Family with sequence similarity 120C (FAM120C), Sus scrofa

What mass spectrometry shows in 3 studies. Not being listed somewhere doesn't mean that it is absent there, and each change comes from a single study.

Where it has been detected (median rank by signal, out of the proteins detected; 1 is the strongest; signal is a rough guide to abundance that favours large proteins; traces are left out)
  pancreas [#3800 of 6900 (1 study)]
  liver [#3700 of 5600 (1 study)]
  pancreatic ductal organoids [#5000 of 8300 (1 study)]